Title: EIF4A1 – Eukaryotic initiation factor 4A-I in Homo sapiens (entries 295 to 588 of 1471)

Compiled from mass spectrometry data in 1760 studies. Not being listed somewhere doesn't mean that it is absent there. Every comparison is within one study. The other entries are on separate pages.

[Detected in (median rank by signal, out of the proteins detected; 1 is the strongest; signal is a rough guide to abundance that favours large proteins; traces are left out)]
- ovarian tumor [no. 130 of 7300 (3 studies, 94 to 160)]
- HK-2 cells (Homo sapiens with Severe acute respiratory syndrome coronavirus 2) [no. 99 of 4300 (1 study)]
- HK-2 cells [no. 100 of 4600 (2 studies, 18 to 190)]
- LN-229 cells [no. 68 of 2000 (2 studies, 62 to 73)]
- PLB-985 cells [no. 120 of 5900 (1 study)]
- T-REx-293 cells [no. 130 of 7100 (2 studies, 19 to 240)]
- MOLT-4 cells [no. 120 of 5600 (2 studies, 84 to 150)]
- dermal microvascular endothelial cells [no. 130 of 6700 (2 studies, 43 to 210)]
- SK-N-SH cells [no. 89 of 3300 (1 study)]
- HCC38 cells [no. 48 of 960 (1 study)]
- transplanted colon organoids [no. 110 of 4700 (1 study)]
- myoblasts (Homo sapiens with Zika virus) [no. 89 of 3300 (1 study)]
- urothelial tumor cells [no. 95 of 3700 (1 study)]
- cultured breast cell line [no. 130 of 6900 (1 study)]
- ARPE-19 cells [no. 130 of 6600 (2 studies, 120 to 140)]
- Caki-1 cells [no. 74 of 2200 (3 studies, 44 to 76)]
- reticulocytes [no. 54 of 1200 (1 study)]
- urothelial tumoroids [no. 98 of 3800 (1 study)]
- VCaP cells [no. 130 of 6300 (2 studies, 110 to 140)]
- KG-1a cells [no. 120 of 6000 (1 study)]
- NUGC-4 cells [no. 78 of 2300 (1 study)]
- SCC13 cells [no. 110 of 4400 (1 study)]
- pancreatic cancer cells [no. 130 of 6300 (3 studies, 74 to 350)]
- neural stem cell spheroids [no. 84 of 2600 (1 study)]
- RPE1 cells [no. 89 of 3000 (6 studies, 54 to 220)]
- Caki-2 cells [no. 75 of 2100 (2 studies, 50 to 100)]
- PeTa cells [no. 100 of 3700 (1 study)]
- embryo [no. 57 of 1200 (1 study)]
- BT-549 cells [no. 130 of 5900 (4 studies, 120 to 370)]
- SK-OV-3 cells [no. 110 of 4400 (4 studies, 77 to 370)]
- WM-266-4 cells [no. 84 of 2500 (1 study)]
- RD cells [no. 150 of 7700 (2 studies, 140 to 160)]
- jejunal enteroids [no. 140 of 6700 (1 study)]
- HT-29 cells [no. 140 of 7100 (6 studies, 38 to 470)]
- fibroblasts [no. 130 of 5700 (6 studies, 52 to 720)]
- acute myeloid leukemia cells [no. 110 of 4300 (1 study)]
- enteroids [no. 140 of 6300 (1 study)]
- Kasumi-1 cells [no. 120 of 4500 (3 studies, 110 to 180)]
- BEAS-2B cells [no. 88 of 2500 (3 studies, 54 to 96)]
- microglia [no. 150 of 7200 (1 study)]
- Ishikawa cells [no. 130 of 5400 (2 studies, 83 to 180)]
- CD34+ bone marrow cells [no. 110 of 4100 (1 study)]
- C3A cells [no. 100 of 3400 (1 study)]
- dental pulp stem cells [no. 120 of 4400 (1 study)]
- liver metastasis [no. 150 of 7000 (1 study)]
- teratoma [no. 100 of 3400 (1 study)]
- NB4 cells [no. 130 of 4900 (2 studies, 84 to 170)]
- NUGC cells [no. 86 of 2200 (1 study)]
- LM2 cells [no. 160 of 7400 (1 study)]
- THP-1 cells [no. 120 of 4400 (19 studies, middle half 86 to 190)]
- U937 cells [no. 130 of 5400 (6 studies, 64 to 360)]
- HL-60 cells [no. 120 of 4600 (6 studies, 31 to 420)]
- OMM2.5 cells [no. 110 of 3400 (1 study)]
- iPSC-derived dopaminergic neurons [no. 170 of 8800 (1 study)]
- HGEK-16 gingival keratinocytes (Homo sapiens with Aggregatibacter actinomycetemcomitans) [no. 110 of 3300 (1 study)]
- CaOV3 cells [no. 130 of 5000 (1 study)]
- meibomian gland carcinoma cells [no. 120 of 3800 (1 study)]
- glioma stem cells [no. 160 of 7000 (3 studies, 130 to 170)]
- HPAF-II cells [no. 120 of 3800 (2 studies, 65 to 170)]
- HFF-1 cells [no. 130 of 4700 (4 studies, 61 to 250)]
- SW1710 cells [no. 96 of 2500 (1 study)]
- giant cell tumor of bone cells [no. 160 of 7000 (1 study)]
- LGG275 astrocytoma cells [no. 140 of 5300 (1 study)]
- LM3 cells [no. 140 of 5300 (1 study)]
- cholangiocytes [no. 170 of 7500 (1 study)]
- WI-38 cells [no. 97 of 2500 (1 study)]
- colon organoids [no. 110 of 3300 (3 studies, 100 to 230)]
- oral squamous cell carcinoma [no. 130 of 4600 (1 study)]
- AML blasts [no. 150 of 5800 (2 studies)]
- bone marrow stromal cells [no. 100 of 2800 (2 studies, 56 to 150)]
- H460 cells [no. 140 of 4800 (2 studies, 100 to 170)]
- brain organoids (Homo sapiens with Oropouche virus) [no. 140 of 5200 (1 study)]
- Tig120 fibroblasts [no. 120 of 3500 (1 study)]
- Huh7 cells (Homo sapiens with Severe acute respiratory syndrome coronavirus 2) [no. 150 of 5900 (2 studies, 130 to 170)]
- neural progenitor cells [no. 140 of 4700 (4 studies, 77 to 200)]
- Capan-2 cells [no. 98 of 2400 (3 studies, 65 to 330)]
- SW480 and SW620 cells [no. 120 of 3700 (1 study)]
- BT12 cells [no. 97 of 2400 (1 study)]
- low-grade serous ovarian carcinoma cell lines [no. 150 of 5500 (1 study)]
- NIH:OVCAR-3 cells [no. 140 of 4900 (1 study)]
- IMR-32 cells [no. 110 of 3200 (1 study)]
- OPM-2 cells [no. 180 of 8100 (1 study)]
- NCI-H2030 cells [no. 150 of 5600 (2 studies, 75 to 230)]
- colon goblet cells [no. 170 of 6800 (1 study)]
- HaCaT cells [no. 97 of 2300 (10 studies, middle half 60 to 160)]
- hepatic stellate cells [no. 160 of 6400 (1 study)]
- HEK293T cells (Homo sapiens with Human immunodeficiency virus 2) [no. 58 of 820 (1 study)]
- HGEK-16 gingival keratinocytes (Homo sapiens with Aggregatibacter aphrophilus) [no. 120 of 3300 (1 study)]
- skin fibroblasts [no. 130 of 3900 (10 studies, middle half 110 to 220)]
- blastocyst [no. 160 of 5800 (1 study)]
- HSMM-C3 cells [no. 130 of 4100 (1 study)]
- HMy2.C1R cells [no. 180 of 7700 (1 study)]
- brainstem organoids [no. 110 of 3000 (1 study)]
- TIG-3 cells [no. 170 of 6700 (1 study)]
- MKL-1 cells (Homo sapiens with Merkel cell polyomavirus) [no. 130 of 3900 (1 study)]
- bronchial epithelial cells (Homo sapiens with Severe acute respiratory syndrome-related coronavirus) [no. 150 of 5400 (1 study)]
- osteosarcoma cells [no. 180 of 7100 (1 study)]
- LNCaP-abl cells [no. 90 of 1900 (1 study)]
- HepG2 cells [no. 160 of 5700 (22 studies, middle half 94 to 250)]
- HEK293T cells (Homo sapiens with Human immunodeficiency virus 1) [no. 59 of 800 (1 study)]
- SNU-475 cells [no. 67 of 1000 (1 study)]
- MCF7-TR cells [no. 120 of 3100 (1 study)]
- leukemic stem/progenitor cells [no. 190 of 7800 (1 study)]
- SK-N-SH cells (Homo sapiens with Severe acute respiratory syndrome coronavirus 2) [no. 140 of 4600 (1 study)]
- pancreatic duct-like organoids [no. 150 of 5200 (2 studies, 100 to 200)]
- head and neck squamous cell carcinoma tumor [no. 200 of 9200 (1 study)]
- HPNE cells [no. 110 of 2600 (2 studies, 94 to 120)]
- MM.1S cells [no. 160 of 5600 (8 studies, middle half 140 to 230)]
- colorectal tumor [no. 140 of 4000 (5 studies, 110 to 200)]
- CD4+ T cells [no. 150 of 5200 (4 studies, 140 to 170)]
- AML cells [no. 170 of 6000 (3 studies, 97 to 400)]
- endometrial stromal cells [no. 77 of 1300 (1 study)]
- differentiated SH-SY5Y cells [no. 79 of 1300 (1 study)]
- limbal epithelial stem cells [no. 140 of 4100 (1 study)]
- NALM-6 cells [no. 200 of 8100 (1 study)]
- thyroid gland [no. 140 of 4100 (2 studies, 130 to 150)]
- bronchial epithelial cells (Homo sapiens with Severe acute respiratory syndrome coronavirus 2) [no. 160 of 5400 (1 study)]
- lymphoblastoid cells [no. 130 of 3600 (2 studies, 110 to 150)]
- cortical neurons [no. 100 of 2200 (1 study)]
- peripheral blood leukemia cells [no. 170 of 5600 (3 studies, 140 to 180)]
- NCI-H838 cells [no. 120 of 3100 (1 study)]
- SK-MEL-2 cells [no. 180 of 6600 (1 study)]
- HSC-6 cells [no. 130 of 3200 (1 study)]
- 786-O cells [no. 90 of 1600 (3 studies, 55 to 110)]
- QH cells [no. 130 of 3500 (1 study)]
- MCF10A cells [no. 150 of 4500 (10 studies, middle half 94 to 200)]
- ovarian carcinoma [no. 150 of 4400 (1 study)]
- circulating osteoprogenitor cells [no. 120 of 2900 (1 study)]
- UPMM3 cells [no. 130 of 3200 (1 study)]
- Merkel cell carcinoma xenograft tumor (Homo sapiens with Mus musculus) [no. 240 of 11000 (1 study)]
- T24 cells [no. 150 of 4400 (4 studies, 41 to 540)]
- hCMEC/D3 cells [no. 170 of 5500 (2 studies, 67 to 270)]
- HFFF2 cells [no. 190 of 6700 (1 study)]
- RPMI-8226 cells [no. 160 of 4900 (3 studies, 120 to 180)]
- Mast97 cells [no. 220 of 8700 (1 study)]
- luminal progenitor cells [no. 180 of 5800 (1 study)]
- HD-MB03 cells [no. 150 of 4300 (2 studies, 140 to 170)]
- RMG-1 cells [no. 120 of 2500 (1 study)]
- HGEK-16 gingival keratinocytes [no. 130 of 3100 (1 study)]
- MAST109 cells [no. 220 of 8700 (1 study)]
- UPMM2 cells [no. 130 of 3000 (1 study)]
- memory T cells [no. 170 of 5500 (1 study)]
- KURAMOCHI cells [no. 170 of 5100 (1 study)]
- iPSC-derived podocytes [no. 140 of 3400 (1 study)]
- CFPAC-1 cells [no. 110 of 2200 (2 studies, 98 to 120)]
- iPSC-derived microglia [no. 160 of 4800 (4 studies, 93 to 200)]
- lung tumor [no. 160 of 4700 (5 studies, 130 to 220)]
- HGEK-16 gingival keratinocytes (Homo sapiens with Aggregatibacter aphrophilus with Aggregatibacter actinomycetemcomitans) [no. 140 of 3300 (1 study)]
- bone marrow mesenchymal stem cells [no. 150 of 4000 (3 studies, 120 to 250)]
- HFF-1 cells (Homo sapiens with Monkeypox virus) [no. 130 of 3000 (1 study)]
- renal proximal tubular epithelial cells (Homo sapiens with BK polyomavirus) [no. 200 of 7500 (1 study)]
- CD4+ CAR-T cells [no. 170 of 5100 (1 study)]
- SCC-25 cells [no. 140 of 3300 (1 study)]
- CuFi-5 cells [no. 140 of 3700 (1 study)]
- VL-17A cells [no. 190 of 6100 (1 study)]
- hESC-derived organoids [no. 200 of 7200 (1 study)]
- BT40 cells [no. 160 of 4600 (1 study)]
- MEL202 R625G-DEG cells [no. 210 of 7900 (1 study)]
- OVSAHO cells [no. 170 of 5000 (1 study)]
- A549 cells (Homo sapiens with Severe acute respiratory syndrome coronavirus 2) [no. 150 of 4100 (4 studies, 46 to 940)]
- thymus [no. 130 of 3100 (1 study)]
- BxPC-3 cells [no. 130 of 2800 (4 studies, 62 to 160)]
- naive B cells [no. 140 of 3300 (2 studies, 100 to 180)]
- aortic smooth muscle cells [no. 180 of 5300 (1 study)]
- cancer-associated fibroblasts [no. 200 of 6700 (2 studies, 61 to 340)]
- iPSC-derived cardioids [no. 160 of 4600 (1 study)]
- RERF-LC-KJ cells [no. 140 of 3300 (1 study)]
- iPSC-derived cardiomyocytes [no. 170 of 4600 (8 studies, middle half 110 to 220)]
- placenta barrier model [no. 210 of 7000 (1 study)]
- valve interstitial cells [no. 220 of 7600 (1 study)]
- THP-1 cells (Homo sapiens with Mycobacterium marinum) [no. 140 of 3100 (1 study)]
- dermal fibroblasts [no. 180 of 5300 (10 studies, middle half 120 to 560)]
- LP-1 cells [no. 220 of 8100 (1 study)]
- kidney organoids [no. 160 of 3800 (2 studies, 120 to 190)]
- renal proximal tubular epithelial cells [no. 220 of 7500 (1 study)]
- foreskin fibroblasts [no. 140 of 3000 (3 studies, 98 to 210)]
- OSU-CLL cells [no. 73 of 840 (1 study)]
- embryoid bodies [no. 210 of 7200 (1 study)]
- Huh-7 Lunet cells [no. 130 of 2700 (1 study)]
- urothelial cells (Homo sapiens with BK polyomavirus) [no. 220 of 7500 (1 study)]
- SW1990 cells [no. 210 of 7000 (1 study)]
- urothelial cells [no. 220 of 7500 (1 study)]
- pluripotent stem cell-derived neurons [no. 160 of 4100 (1 study)]
- T cells [no. 160 of 3700 (7 studies, 65 to 210)]
- Huh7 cells (Homo sapiens with Dengue virus) [no. 110 of 1800 (1 study)]
- frontal lobe [no. 140 of 3000 (1 study)]
- cortical organoids [no. 180 of 4800 (5 studies, 170 to 1000)]
- H1792 cells [no. 140 of 2900 (1 study)]
- cancer cell lines [no. 210 of 6900 (2 studies, 130 to 300)]
- aortic endothelial cells [no. 200 of 6100 (2 studies, 120 to 290)]
- MSTO-211H spheroids [no. 49 of 360 (1 study)]
- PANC-1 and stellate cell co-culture [no. 120 of 2200 (1 study)]
- peripheral blood AML blasts [no. 190 of 5500 (1 study)]
- CD8+ T cells [no. 130 of 2400 (4 studies, 24 to 140)]
- induced hepatocytes [no. 200 of 5900 (1 study)]
- ME-1 cells [no. 200 of 5800 (1 study)]
- stratum corneum [no. 160 of 3500 (1 study)]
- UMRC-2 cells [no. 130 of 2400 (1 study)]
- epidermis [no. 110 of 1900 (5 studies, 74 to 250)]
- iPSC-derived midbrain dopaminergic neurons [no. 220 of 6800 (2 studies, 140 to 290)]
- mobilized peripheral blood CD34+ cells [no. 240 of 8300 (1 study)]
- bone marrow plasma cells [no. 190 of 4900 (2 studies, 77 to 290)]
- melanoma [no. 230 of 7300 (3 studies, 54 to 480)]
- intrahepatic cholangiocarcinoma cell lines [no. 140 of 2700 (1 study)]
- BeWo b30 cells [no. 170 of 4000 (1 study)]
- OCI cells [no. 140 of 2900 (1 study)]
- breast tumor [no. 150 of 3200 (9 studies, middle half 110 to 290)]
- HPAC cells [no. 130 of 2400 (3 studies, 67 to 160)]
- epidermal keratinocytes [no. 150 of 2900 (3 studies, 120 to 260)]
- monocyte-derived dendritic cells [no. 120 of 2100 (1 study)]
- pancreatic tumor epithelium [no. 150 of 3200 (1 study)]
- SUIT-2.028 cells [no. 110 of 1700 (1 study)]
- EBC-1 cells [no. 190 of 5000 (2 studies, 170 to 220)]
- bone marrow leukemic blasts [no. 130 of 2200 (1 study)]
- mesenchymal stem cells [no. 190 of 4800 (4 studies, 67 to 280)]
- VM-Cub-1 cells [no. 140 of 2400 (1 study)]
- pancreatic ductal adenocarcinoma cells [no. 100 of 1400 (1 study)]
- intestinal epithelial cell monolayers [no. 200 of 5500 (1 study)]
- ReN-derived astrocytes [no. 130 of 2300 (1 study)]
- BT-474 cells [no. 210 of 5800 (4 studies, 71 to 1100)]
- Calu-3 cells (Homo sapiens with Severe acute respiratory syndrome coronavirus 2) [no. 240 of 7400 (4 studies, 130 to 460)]
- iPSC-derived neural stem cells [no. 110 of 1500 (1 study)]
- HepAD38 cells [no. 180 of 4400 (1 study)]
- bronchial epithelial cells [no. 170 of 3700 (3 studies, 130 to 240)]
- regulatory T cells [no. 160 of 3100 (1 study)]
- iPSC-derived retinal pigment epithelium [no. 250 of 7600 (1 study)]
- chronic lymphocytic leukemia cells [no. 180 of 3800 (3 studies, 160 to 310)]
- hepatic progenitor cells [no. 160 of 3400 (1 study)]
- THP-1 macrophages [no. 180 of 4000 (10 studies, middle half 150 to 250)]
- cardiac endothelial cells [no. 260 of 8400 (1 study)]
- granulosa cells [no. 180 of 4000 (4 studies, 100 to 340)]
- myospheres [no. 140 of 2500 (1 study)]
- iPSC-derived neural stem cells (Homo sapiens with Dengue virus) [no. 110 of 1500 (1 study)]
- cytotrophoblast progenitor cells [no. 160 of 2900 (1 study)]
- naive T cells [no. 210 of 5400 (1 study)]
- hepatocyte-like cells [no. 170 of 3300 (1 study)]
- brain endothelial cells [no. 270 of 8500 (1 study)]
- esophagus [no. 160 of 2800 (6 studies, 57 to 250)]
- Hs68 cells [no. 100 of 1200 (1 study)]
- pancreatic islets [no. 210 of 4700 (3 studies, 96 to 800)]
- adipose-derived mesenchymal stromal cells [no. 23 of 57 (1 study)]
- menstrual blood-derived mesenchymal stem cells [no. 110 of 1300 (1 study)]
- induced regulatory T cells [no. 180 of 3500 (1 study)]
- LPS141 cells [no. 250 of 6600 (1 study)]
- colorectal cancer organoids [no. 210 of 4600 (4 studies, 98 to 640)]
- KGN cells [no. 200 of 4100 (3 studies, 90 to 310)]
- peripheral blood mononuclear cells [no. 240 of 5900 (5 studies, 97 to 970)]
- gingival epithelial cells [no. 110 of 1100 (1 study)]
- monocyte-derived mature dendritic cells [no. 200 of 3900 (1 study)]
- glioblastoma tumor [no. 180 of 3100 (1 study)]
- CD34+ hematopoietic stem/progenitor cells [no. 270 of 7000 (1 study)]
- coronary artery endothelial cells [no. 180 of 3100 (3 studies, 130 to 200)]
- cultured adipocytes [no. 250 of 6000 (1 study)]
- 3D bone model [no. 190 of 3300 (1 study)]
- cardiac fibroblasts [no. 180 of 3200 (2 studies, 76 to 290)]
- honeycomb cyst airway [no. 190 of 3500 (1 study)]
- D283 Med cells [no. 320 of 9600 (1 study)]
- Caco-2 cells (Homo sapiens with Severe acute respiratory syndrome coronavirus 2) [no. 230 of 5100 (4 studies, 98 to 310)]
- ventricular zone [no. 170 of 2600 (1 study)]
- monocyte-derived macrophages [no. 200 of 3900 (10 studies, middle half 96 to 310)]
- SeAx cells [no. 190 of 3500 (1 study)]
- melanoma tumor [no. 170 of 2700 (1 study)]
- HFF cells infected with parasites (Toxoplasma gondii with Homo sapiens) [no. 210 of 4000 (1 study)]
- kidney endothelial cells [no. 300 of 8500 (1 study)]
- conventional CD4+ T cells [no. 180 of 3000 (1 study)]
- SGBS preadipocytes [no. 170 of 2600 (1 study)]
- MD55A3 cells [no. 290 of 7700 (1 study)]
- KCNR cells [no. 310 of 8700 (1 study)]
- induced neurons [no. 260 of 5900 (5 studies, 67 to 940)]
- mature monocyte-derived dendritic cells [no. 210 of 3800 (1 study)]
- lung endothelial cells [no. 310 of 8500 (1 study)]
- umbilical cord blood [no. 160 of 2200 (1 study)]
- RC-K8 cells [no. 300 of 7800 (1 study)]
- NCM460 cells [no. 120 of 1300 (1 study)]
- iPSC-derived neural stem cells (Homo sapiens with Zika virus) [no. 130 of 1500 (1 study)]
- cervical squamous cell carcinoma cells [no. 270 of 6300 (1 study)]
- coronary artery smooth muscle cells [no. 210 of 3600 (2 studies, 200 to 220)]
- macrophages [no. 210 of 3600 (2 studies, 180 to 240)]
- H1944 cells [no. 180 of 2700 (1 study)]
- endothelial colony forming cells [no. 320 of 8300 (1 study)]
- vertebra bone marrow [no. 260 of 5400 (1 study)]
- monocyte-derived mature dendritic cells (Homo sapiens with Human alphaherpesvirus 1) [no. 220 of 3900 (1 study)]
- dermis [no. 170 of 2300 (3 studies, 150 to 370)]
- midbrain organoids [no. 230 of 4400 (2 studies, 94 to 370)]
- N/TERT-1 keratinocytes [no. 290 of 6900 (1 study)]
- maternal-fetal contact region [no. 120 of 1200 (1 study)]
- mature monocyte-derived dendritic cells (Homo sapiens with human herpesvirus 1) [no. 220 of 3800 (1 study)]
- retinal pigment epithelium [no. 300 of 7100 (1 study)]
- iPSC-derived cortical neurons [no. 270 of 5500 (2 studies, 200 to 340)]
- mature monocyte-derived dendritic cells (Homo sapiens with human herpesvirus 2) [no. 220 of 3800 (1 study)]
- glioblastoma [no. 210 of 3400 (8 studies, middle half 170 to 350)]
- liver endothelial cells [no. 340 of 8400 (1 study)]
- monocytes (Homo sapiens with Zika virus) [no. 200 of 2800 (1 study)]
- hTERT-BJ-5ta fibroblasts [no. 180 of 2300 (1 study)]